**LOC100787165 Cysteine proteinase in Glycine max [A0A0R4J5M9]**

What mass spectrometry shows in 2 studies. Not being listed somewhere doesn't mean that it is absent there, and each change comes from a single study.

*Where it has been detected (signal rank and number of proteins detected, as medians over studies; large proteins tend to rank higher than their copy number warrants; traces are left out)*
root; rank 1900 of 5500 (1 study)
leaf; rank 3500 of 7200 (1 study)

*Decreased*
roots including hypocotyl of 4-day-old soybean seedlings, cultivar Enrei | flooding (2 days) vs non-flooded, in wild type | 1.7-fold (n=3)